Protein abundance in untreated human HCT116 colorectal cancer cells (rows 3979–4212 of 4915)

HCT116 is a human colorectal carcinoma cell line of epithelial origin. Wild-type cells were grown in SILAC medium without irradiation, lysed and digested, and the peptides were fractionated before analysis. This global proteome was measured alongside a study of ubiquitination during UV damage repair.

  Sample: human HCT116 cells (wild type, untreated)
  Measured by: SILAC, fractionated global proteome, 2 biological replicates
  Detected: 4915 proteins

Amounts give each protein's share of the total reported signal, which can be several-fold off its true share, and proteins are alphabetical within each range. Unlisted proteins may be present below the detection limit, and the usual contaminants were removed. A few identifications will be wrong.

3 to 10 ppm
  ANAPC5 – Anaphase-promoting complex subunit 5 [Q9UJX4]
  ANKRD28 – Serine/threonine-protein phosphatase 6 regulatory ankyrin repeat subunit A [O15084]
  APTX – Aprataxin [Q7Z2E3]
  ARFGEF2 – Brefeldin A-inhibited guanine nucleotide-exchange protein 2 [Q9Y6D5]
  ARHGAP35 – Rho GTPase-activating protein 35 [Q9NRY4]
  ARHGAP5 – Rho GTPase-activating protein 5 [Q13017]
  ASDURF – ASNSD1 upstream open reading frame protein [L0R819]
  BIRC5 – Baculoviral IAP repeat-containing protein 5 [O15392]
  C5orf24 – UPF0461 protein C5orf24 [Q7Z6I8]
  CA13 – Carbonic anhydrase 13 [Q8N1Q1]
  CDC37L1 – Hsp90 co-chaperone Cdc37-like 1 [Q7L3B6]
  CLASP2 – CLIP-associating protein 2 [O75122]
  COG2 – Conserved oligomeric Golgi complex subunit 2 [Q14746]
  COG5 – Conserved oligomeric Golgi complex subunit 5 [Q9UP83]
  COX10 – Protoheme IX farnesyltransferase, mitochondrial [Q12887]
  COX7A2L – Cytochrome c oxidase subunit 7A2-like, mitochondrial [O14548]
  CPA4 – Carboxypeptidase A4 [Q9UI42]
  CRACR2A – EF-hand calcium-binding domain-containing protein 4B [Q9BSW2]
  CSNK1G2/CSNK1G3/CSNK1G1 – Casein kinase I isoform gamma-2 [P78368]
  CTPS2 – CTP synthase 2 [Q9NRF8]
  CXXC1 – CXXC-type zinc finger protein 1 [Q9P0U4]
  DCAF16 – DDB1- and CUL4-associated factor 16 [Q9NXF7]
  DNAJC15 – DnaJ homolog subfamily C member 15 [Q9Y5T4]
  DNAJC21 – DnaJ homolog subfamily C member 21 [Q5F1R6]
  DNTTIP1 – Deoxynucleotidyltransferase terminal-interacting protein 1 [Q9H147]
  EEFSEC – Selenocysteine-specific elongation factor [P57772]
  EFNB1 – Ephrin-B1 [P98172]
  EFNB2 – Ephrin-B2 [P52799]
  EHHADH – Peroxisomal bifunctional enzyme [Q08426]
  ELF1 – ETS-related transcription factor Elf-1 [P32519]
  ELP6 – Elongator complex protein 6 [Q0PNE2]
  EMC3 – ER membrane protein complex subunit 3 [Q9P0I2]
  EMSY – BRCA2-interacting transcriptional repressor EMSY [Q7Z589]
  FDX1 – Adrenodoxin, mitochondrial [P10109]
  FER – Tyrosine-protein kinase Fer [P16591]
  FN3KRP – Ketosamine-3-kinase [Q9HA64]
  FTL – Ferritin light chain [P02792]
  GATB – Glutamyl-tRNA(Gln) amidotransferase subunit B, mitochondrial [O75879]
  GATD1 – Glutamine amidotransferase-like class 1 domain-containing protein 1 [Q8NB37]
  GFM2 – Ribosome-releasing factor 2, mitochondrial [Q969S9]
  GMEB1 – Glucocorticoid modulatory element-binding protein 1 [Q9Y692]
  GOLPH3L – Golgi phosphoprotein 3-like [Q9H4A5]
  GPX4 – Phospholipid hydroperoxide glutathione peroxidase GPX4 [P36969]
  HAGH – Hydroxyacylglutathione hydrolase, mitochondrial [Q16775]
  HAUS7 – HAUS augmin-like complex subunit 7 [Q99871]
  HJURP – Holliday junction recognition protein [Q8NCD3]
  IFI35 – Interferon-induced 35 kDa protein [P80217]
  INTS10 – Integrator complex subunit 10 [Q9NVR2]
  KCNK1 – Potassium channel subfamily K member 1 [O00180]
  KIF3A – Kinesin-like protein KIF3A [Q9Y496]
  KNSTRN – Small kinetochore-associated protein [Q9Y448]
  LAMB3 – Laminin subunit beta-3 [Q13751]
  MAFG – Transcription factor MafG [O15525]
  MAP3K7 – Mitogen-activated protein kinase kinase kinase 7 [O43318]
  MBD1 – Methyl-CpG-binding domain protein 1 [Q9UIS9]
  MBP – Myelin basic protein [P02686]
  MECP2 – Methyl-CpG-binding protein 2 [P51608]
  MECR – Enoyl-[acyl-carrier-protein] reductase, mitochondrial [Q9BV79]
  MED7 – Mediator of RNA polymerase II transcription subunit 7 [O43513]
  METTL15 – 12S rRNA N(4)-cytidine methyltransferase METTL15 [A6NJ78]
  MGA – MAX gene-associated protein [Q8IWI9]
  MINDY3 – Ubiquitin carboxyl-terminal hydrolase MINDY-3 [Q9H8M7]
  MMAB – Corrinoid adenosyltransferase MMAB [Q96EY8]
  MND1 – Meiotic nuclear division protein 1 homolog [Q9BWT6]
  MRPS15 – Small ribosomal subunit protein uS15m [P82914]
  NABP2 – SOSS complex subunit B1 [Q9BQ15]
  NAV3 – Neuron navigator 3 [Q8IVL0]
  NDUFA7 – NADH dehydrogenase [ubiquinone] 1 alpha subcomplex subunit 7 [O95182]
  NDUFB1 – NADH dehydrogenase [ubiquinone] 1 beta subcomplex subunit 1 [O75438]
  NEPRO – Nucleolus and neural progenitor protein [Q6NW34]
  NOTCH2 – Neurogenic locus notch homolog protein 2 [Q04721]
  OS9 – Protein OS-9 [Q13438]
  PBRM1 – Protein polybromo-1 [Q86U86]
  PCGF6 – Polycomb group RING finger protein 6 [Q9BYE7]
  PEX5 – Peroxisomal targeting signal 1 receptor [P50542]
  PHF23 – PHD finger protein 23 [Q9BUL5]
  PIAS2 – E3 SUMO-protein ligase PIAS2 [O75928]
  PKMYT1 – Membrane-associated tyrosine- and threonine-specific cdc2-inhibitory kinase [Q99640]
  PLA2G4A – Cytosolic phospholipase A2 [P47712]
  PLAUR – Urokinase plasminogen activator surface receptor [Q03405]
  PLCG1 – 1-phosphatidylinositol 4,5-bisphosphate phosphodiesterase gamma-1 [P19174]
  POLA2 – DNA polymerase alpha subunit B [Q14181]
  POLG – DNA polymerase subunit gamma-1 [P54098]
  PRKCA – Protein kinase C alpha type [P17252]
  PTGR2 – Prostaglandin reductase 2 [Q8N8N7]
  RABAC1 – Prenylated Rab acceptor protein 1 [Q9UI14]
  RABIF – Guanine nucleotide exchange factor MSS4 [P47224]
  RAD54B – DNA repair and recombination protein RAD54B [Q9Y620]
  RASAL2 – Ras GTPase-activating protein nGAP [Q9UJF2]
  REEP4 – Receptor expression-enhancing protein 4 [Q9H6H4]
  RHOF – Rho-related GTP-binding protein RhoF [Q9HBH0]
  RIMOC1 – RAB7A-interacting MON1-CCZ1 complex subunit 1 [A6NDU8]
  RMDN3 – Regulator of microtubule dynamics protein 3 [Q96TC7]
  RNF220 – E3 ubiquitin-protein ligase RNF220 [Q5VTB9]
  RPRD2 – Regulation of nuclear pre-mRNA domain-containing protein 2 [Q5VT52]
  RTF1 – RNA polymerase-associated protein RTF1 homolog [Q92541]
  SDHD – Succinate dehydrogenase [ubiquinone] cytochrome b small subunit, mitochondrial [O14521]
  SLC20A1 – Sodium-dependent phosphate transporter 1 [Q8WUM9]
  SLC25A19 – Mitochondrial thiamine pyrophosphate carrier [Q9HC21]
  SLC39A11 – Zinc transporter ZIP11 [Q8N1S5]
  SMTN – Smoothelin [P53814]
  SMYD2 – N-lysine methyltransferase SMYD2 [Q9NRG4]
  SOX9 – Transcription factor SOX-9 [P48436]
  SRGAP1 – SLIT-ROBO Rho GTPase-activating protein 1 [Q7Z6B7]
  STX6 – Syntaxin-6 [O43752]
  SYK – Tyrosine-protein kinase SYK [P43405]
  TAF6 – Transcription initiation factor TFIID subunit 6 [P49848]
  THEM6 – Protein THEM6 [Q8WUY1]
  TMBIM1 – Protein lifeguard 3 [Q969X1]
  TMEM161A – Transmembrane protein 161A [Q9NX61]
  TMEM30A – Cell cycle control protein 50A [Q9NV96]
  TMEM41A – Transmembrane protein 41A [Q96HV5]
  TNRC6A – Trinucleotide repeat-containing gene 6A protein [Q8NDV7]
  TP53I3 – Quinone oxidoreductase PIG3 [Q53FA7]
  TRAFD1 – TRAF-type zinc finger domain-containing protein 1 [O14545]
  TRIM23/ARL4C/ARL4A – E3 ubiquitin-protein ligase TRIM23 [P36406]
  TRIOBP – TRIO and F-actin-binding protein [Q9H2D6]
  TTF2 – Transcription termination factor 2 [Q9UNY4]
  TXNRD2 – Thioredoxin reductase 2, mitochondrial [Q9NNW7]
  UNC119B – Protein unc-119 homolog B [A6NIH7]
  UQCC3 – Ubiquinol-cytochrome-c reductase complex assembly factor 3 [Q6UW78]
  VAMP2 – Vesicle-associated membrane protein 2 [P63027]
  WIZ – Protein Wiz [O95785]
  WNT16 – Protein Wnt-16 [Q9UBV4]
  XRN1 – 5'-3' exoribonuclease 1 [Q8IZH2]
  ZDHHC13 – Palmitoyltransferase ZDHHC13 [Q8IUH4]
  ZMYM3 – Zinc finger MYM-type protein 3 [Q14202]

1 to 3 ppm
  ACBD5 – Acyl-CoA-binding domain-containing protein 5 [Q5T8D3]
  APPL1 – DCC-interacting protein 13-alpha [Q9UKG1]
  ATP2B4 – Plasma membrane calcium-transporting ATPase 4 [P23634]
  ATPAF1 – ATP synthase mitochondrial F1 complex assembly factor 1 [Q5TC12]
  ATR – Serine/threonine-protein kinase ATR [Q13535]
  BCL2L1 – Bcl-2-like protein 1 [Q07817]
  BRD1 – Bromodomain-containing protein 1 [O95696]
  CARMIL2 – Capping protein, Arp2/3 and myosin-I linker protein 2 [Q6F5E8]
  CASKIN2 – Caskin-2 [Q8WXE0]
  CASP2 – Caspase-2 [P42575]
  CCDC134 – Coiled-coil domain-containing protein 134 [Q9H6E4]
  CCDC22 – Coiled-coil domain-containing protein 22 [O60826]
  CDC26 – Anaphase-promoting complex subunit CDC26 [Q8NHZ8]
  CDK2AP1/CDK2AP2 – Cyclin-dependent kinase 2-associated protein 1 [O14519]
  CENPC – Centromere protein C [Q03188]
  CEP55 – Centrosomal protein of 55 kDa [Q53EZ4]
  CIAO3 – Cytosolic iron-sulfur assembly component 3 [Q9H6Q4]
  CIZ1 – Cip1-interacting zinc finger protein [Q9ULV3]
  COG1 – Conserved oligomeric Golgi complex subunit 1 [Q8WTW3]
  CPS1 – Carbamoyl-phosphate synthase [ammonia], mitochondrial [P31327]
  DOCK5 – Dedicator of cytokinesis protein 5 [Q9H7D0]
  EHBP1L1 – EH domain-binding protein 1-like protein 1 [Q8N3D4]
  ELMO3 – Engulfment and cell motility protein 3 [Q96BJ8]
  EMC10 – ER membrane protein complex subunit 10 [Q5UCC4]
  EPB41 – Protein 4.1 [P11171]
  ERGIC2 – Endoplasmic reticulum-Golgi intermediate compartment protein 2 [Q96RQ1]
  ETFDH – Electron transfer flavoprotein-ubiquinone oxidoreductase, mitochondrial [Q16134]
  EXOC5 – Exocyst complex component 5 [O00471]
  FKBP9 – Peptidyl-prolyl cis-trans isomerase FKBP9 [O95302]
  FNBP1L – Formin-binding protein 1-like [Q5T0N5]
  FUCA1 – Tissue alpha-L-fucosidase [P04066]
  GALNT3 – Polypeptide N-acetylgalactosaminyltransferase 3 [Q14435]
  GCDH – Glutaryl-CoA dehydrogenase, mitochondrial [Q92947]
  GNG10 – Guanine nucleotide-binding protein G(I)/G(S)/G(O) subunit gamma-10 [P50151]
  GOLGA4 – Golgin subfamily A member 4 [Q13439]
  GPT2 – Alanine aminotransferase 2 [Q8TD30]
  GRPEL2 – GrpE protein homolog 2, mitochondrial [Q8TAA5]
  HECTD4 – Probable E3 ubiquitin-protein ligase HECTD4 [Q9Y4D8]
  IFT88 – Intraflagellar transport protein 88 homolog [Q13099]
  INIP – SOSS complex subunit C [Q9NRY2]
  ISCA2 – Iron-sulfur cluster assembly 2 homolog, mitochondrial [Q86U28]
  IVD – Isovaleryl-CoA dehydrogenase, mitochondrial [P26440]
  LAGE3 – EKC/KEOPS complex subunit LAGE3 [Q14657]
  LMBRD1 – Lysosomal cobalamin transport escort protein LMBD1 [Q9NUN5]
  LPCAT2 – Lysophosphatidylcholine acyltransferase 2 [Q7L5N7]
  LYN – Tyrosine-protein kinase Lyn [P07948]
  MAN2B1 – Lysosomal alpha-mannosidase [O00754]
  MCRIP1 – Mapk-regulated corepressor-interacting protein 1 [C9JLW8]
  MKRN2 – E3 ubiquitin-protein ligase makorin-2 [Q9H000]
  MOSPD1 – Motile sperm domain-containing protein 1 [Q9UJG1]
  MTX3 – Metaxin-3 [Q5HYI7]
  MYADM – Myeloid-associated differentiation marker [Q96S97]
  MYCBP2 – E3 ubiquitin-protein ligase MYCBP2 [O75592]
  NADK – NAD kinase [O95544]
  NAT14 – Probable N-acetyltransferase 14 [Q8WUY8]
  NKTR – NK-tumor recognition protein [P30414]
  NME7 – Nucleoside diphosphate kinase homolog 7 [Q9Y5B8]
  NUMB – Protein numb homolog [P49757]
  NUP42 – Nucleoporin NUP42 [O15504]
  P3H1 – Prolyl 3-hydroxylase 1 [Q32P28]
  P4HTM – Transmembrane prolyl 4-hydroxylase [Q9NXG6]
  PABIR2 – PABIR family member 2 [Q7Z309]
  PALM – Paralemmin-1 [O75781]
  PARG – Poly(ADP-ribose) glycohydrolase [Q86W56]
  PARS2 – Probable proline--tRNA ligase, mitochondrial [Q7L3T8]
  PATL1 – Protein PAT1 homolog 1 [Q86TB9]
  PEX16 – Peroxisomal membrane protein PEX16 [Q9Y5Y5]
  POLR3D – DNA-directed RNA polymerase III subunit RPC4 [P05423]
  PPIP5K2 – Inositol hexakisphosphate and diphosphoinositol-pentakisphosphate kinase 2 [O43314]
  PPP4R3B – Serine/threonine-protein phosphatase 4 regulatory subunit 3B [Q5MIZ7]
  PREB – Guanine nucleotide-exchange factor SEC12 [Q9HCU5]
  RAB3D – Ras-related protein Rab-3D [O95716]
  RAVER2 – Ribonucleoprotein PTB-binding 2 [Q9HCJ3]
  RBBP9 – Serine hydrolase RBBP9 [O75884]
  RBM6 – RNA-binding protein 6 [P78332]
  RHOT1 – Mitochondrial Rho GTPase 1 [Q8IXI2]
  RNASEH2C – Ribonuclease H2 subunit C [Q8TDP1]
  RNF138 – E3 ubiquitin-protein ligase RNF138 [Q8WVD3]
  RPUSD3 – Mitochondrial mRNA pseudouridine synthase RPUSD3 [Q6P087]
  SIRT6 – NAD-dependent protein deacylase sirtuin-6 [Q8N6T7]
  SLC39A6 – Zinc transporter ZIP6 [Q13433]
  SLC44A2 – Choline transporter-like protein 2 [Q8IWA5]
  SLU7 – Pre-mRNA-splicing factor SLU7 [O95391]
  SMAGP – Small cell adhesion glycoprotein [Q0VAQ4]
  SPC25 – Kinetochore protein Spc25 [Q9HBM1]
  SPECC1L – Cytospin-A [Q69YQ0]
  SRGAP2 – SLIT-ROBO Rho GTPase-activating protein 2 [O75044]
  STK4 – Serine/threonine-protein kinase 4 [Q13043]
  TAF1/TAF1L – Transcription initiation factor TFIID subunit 1 [P21675]
  TAF5 – Transcription initiation factor TFIID subunit 5 [Q15542]
  TANC1 – Protein TANC1 [Q9C0D5]
  TAOK1 – Serine/threonine-protein kinase TAO1 [Q7L7X3]
  TIMM22 – Mitochondrial import inner membrane translocase subunit Tim22 [Q9Y584]
  TIMM29 – Mitochondrial import inner membrane translocase subunit Tim29 [Q9BSF4]
  TMEM230 – Transmembrane protein 230 [Q96A57]
  TRMT2A – tRNA (uracil-5-)-methyltransferase homolog A [Q8IZ69]
  TUT1 – Speckle targeted PIP5K1A-regulated poly(A) polymerase [Q9H6E5]
  TUT7 – Terminal uridylyltransferase 7 [Q5VYS8]
  UCKL1 – Uridine-cytidine kinase-like 1 [Q9NWZ5]
  VKORC1L1 – Vitamin K epoxide reductase complex subunit 1-like protein 1 [Q8N0U8]
  VSNL1 – Visinin-like protein 1 [P62760]
  WRAP73 – WD repeat-containing protein WRAP73 [Q9P2S5]
  WWTR1 – WW domain-containing transcription regulator protein 1 [Q9GZV5]
  YIPF5 – Protein YIPF5 [Q969M3]
  ZC2HC1A – Zinc finger C2HC domain-containing protein 1A [Q96GY0]
  ZKSCAN1 – Zinc finger protein with KRAB and SCAN domains 1 [P17029]
  ZNF330 – Zinc finger protein 330 [Q9Y3S2]